rab-1, RAB family, Caenorhabditis elegans

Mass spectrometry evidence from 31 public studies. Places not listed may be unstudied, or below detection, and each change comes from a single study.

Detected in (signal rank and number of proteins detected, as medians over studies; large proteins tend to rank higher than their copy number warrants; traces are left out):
intestine; no. 260 of 2100 (1 study)
L4 larva; no. 250 of 1700 (1 study)
whole animal; no. 420 of 4300 (5 studies, 140 to 600)
larva; no. 400 of 3300 (1 study)
whole organism; no. 490 of 4100 (6 studies, 190 to 770)
embryo; no. 340 of 1900 (1 study)
whole worm; no. 320 of 1400 (1 study)
dauer larva; no. 490 of 3100 (1 study)
gonad; no. 450 of 2500 (1 study)
adult worm; no. 440 of 2100 (1 study)
young adult; no. 550 of 3000 (4 studies, 260 to 1600)
whole body; no. 490 of 1800 (7 studies, 240 to 890)
germline; no. 360 of 720 (1 study)

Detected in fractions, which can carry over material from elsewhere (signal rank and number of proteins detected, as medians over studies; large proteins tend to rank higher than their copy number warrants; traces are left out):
whole animal, polysomes; no. 250 of 2900 (1 study)
whole-animal lysate, insoluble fraction; no. 270 of 2700 (1 study)
whole-animal lysate, soluble fraction; no. 510 of 4000 (1 study)
whole animal, insoluble fraction; no. 530 of 3900 (1 study)

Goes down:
day 15 vs day 1 of adulthood, wild type [whole adult C. elegans worms]: 1.5-fold (n=4)

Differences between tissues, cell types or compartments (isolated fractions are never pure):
gonad vs intestine, single-worm tissue [Caenorhabditis elegans]: 2.6-fold lower (n=6)
gonad vs intestine, tissue pooled from five worms [Caenorhabditis elegans]: 2.6-fold lower (n=4)
gonad vs intestine [Caenorhabditis elegans]: 2.6-fold lower (n=3)